Title: Proteins co-purifying with HA-tagged EIF4G4 from late-exponential Leishmania infantum promastigotes

EIF4G4 is a Leishmania eIF4G homologue that forms an eIF4F-like complex with its own eIF4E partner and is thought to act in translation somewhat differently from EIF4G3. Promastigotes expressing HA-tagged EIF4G4 were harvested after 48 h, in late exponential growth. Proteins captured on anti-HA beads from cytoplasmic extracts were compared with the same pull-down from untagged parental cells.

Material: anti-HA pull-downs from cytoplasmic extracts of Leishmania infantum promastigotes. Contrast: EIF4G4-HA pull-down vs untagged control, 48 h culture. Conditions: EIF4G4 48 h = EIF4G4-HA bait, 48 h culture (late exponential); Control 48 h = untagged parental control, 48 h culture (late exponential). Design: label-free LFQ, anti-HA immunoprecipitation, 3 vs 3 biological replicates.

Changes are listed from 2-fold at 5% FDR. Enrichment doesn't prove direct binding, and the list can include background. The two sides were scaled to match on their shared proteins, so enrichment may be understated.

Of 67 proteins compared, 16 were enriched.

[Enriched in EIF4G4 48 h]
Symbol,Name,Fold change
LINF_010012900,eukaryotic initiation factor 4a - putative,4.7-fold
LINF_330010000,heat shock protein 83-17,3.1-fold
LINF_320009100,ATP-dependent RNA helicase - putative,2.9-fold

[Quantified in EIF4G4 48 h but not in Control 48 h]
Gene name,Protein name,Replicates detected
LINF_360070500,eukaryotic translation initation factor 4 gamma - putative,3/3
LINF_280032200,eukaryotic translation initiation factor 4E - putative,3/3
LINF_200006100,phosphoglycerate kinase C - glycosomal,3/3
LINF_300033500,chaperonin HSP60/CNP60 - putative,3/3
LINF_250005800,poly(A)-binding protein 3,3/3
LINF_220005800,heat shock protein DNAJ - putative,3/3
LINF_360037500,succinyl-CoA ligase,3/3
LINF_180010900,RNA binding protein - putative,3/3
LINF_270016900,vesicular transport protein (CDC48 homologue) - putative,3/3
LINF_360069000,Haloacid dehalogenase-like hydrolase - putative,3/3
LINF_330025200,thiamine biosynthesis-like protein,3/3
LINF_210009700,hypothetical protein - conserved,3/3
LINF_300035200,glyceraldehyde 3-phosphate dehydrogenase - glycosomal,3/3

The bait, a putative eIF4E and poly(A)-binding protein 3 are detected only with the tagged protein. Among the proteins raised relative to the untagged control, eIF4a and a putative ATP-dependent RNA helicase are notable. Enrichment of HSP83, HSP60 and some metabolic enzymes may partly reflect non-specific binding.